**Caenorhabditis elegans m7GpppN-mRNA hydrolase dcap-2 (dcap-2) [O62255]**

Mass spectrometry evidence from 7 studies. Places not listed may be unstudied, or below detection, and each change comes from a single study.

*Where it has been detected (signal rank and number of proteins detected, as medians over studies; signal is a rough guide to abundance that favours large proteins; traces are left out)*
- whole animal — no. 2300 of 4300 (1 study)
- young adult — no. 3000 of 5400 (1 study)
- L4 larva — no. 4000 of 6000 (1 study)

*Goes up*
- whole L1 larvae of Caenorhabditis elegans lin-52(n771) mutants; UV-B (60 mJ/cm2, 6 h) vs mock treatment: 1.6x (n=5)
- whole adult C. elegans worms; day 15 vs day 1 of adulthood, wild type: 3.6x (n=4)
- whole adult Caenorhabditis elegans worms fed E. coli HT115; adult day 12 vs adult day 2, both control RNAi: 1.6x (n=5)

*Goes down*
- soluble fraction of lysate from non-synchronized hsp-17 deletion Caenorhabditis elegans heated at 37 °C; added Hsp17 vs no added chaperone: 2.2x (n=4)
- whole adult C. elegans worms; daf-2(e1370) vs wild type, both at day 15 of adulthood: quantified only in WT day 15 (n=4)